Title: luc-7L, LUC7-related splicing factor homolog, Caenorhabditis elegans

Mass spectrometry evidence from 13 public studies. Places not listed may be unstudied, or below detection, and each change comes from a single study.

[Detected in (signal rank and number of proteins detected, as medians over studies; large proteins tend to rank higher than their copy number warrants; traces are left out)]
• whole organism; rank 2200 of 5100 (3 studies, 2000 to 3200)
• L4 larva; rank 2600 of 6000 (1 study)
• young adult; rank 2900 of 5200 (2 studies, 2600 to 3300)
• whole body; rank 3400 of 5200 (5 studies, 2300 to 4100)
• whole animal; rank 3500 of 5500 (2 studies, 3000 to 4100)

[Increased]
• whole Caenorhabditis elegans worms; ufd-3 mutant vs wild type: 1.8× (n=3)
• insoluble fraction of lysate from non-synchronized hsp-17 deletion Caenorhabditis elegans heated at 37 °C; added Hsp16.2 vs no added chaperone: 2× (n=4)

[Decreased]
• soluble fraction of lysate from non-synchronized hsp-17 deletion Caenorhabditis elegans heated at 37 °C; added Hsp17 vs no added chaperone: 1.7× (n=4)
• insoluble fraction of lysate from non-synchronized hsp-17 deletion Caenorhabditis elegans heated at 37 °C; added Sip1 vs no added chaperone: 2.4× (n=4)

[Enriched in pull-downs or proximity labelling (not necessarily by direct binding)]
• oligo(dT) pull-downs from young adult wild-type Caenorhabditis elegans worms; UV-crosslinked vs non-crosslinked oligo(dT) capture, wild type: quantified only in WT crosslinked (n=2)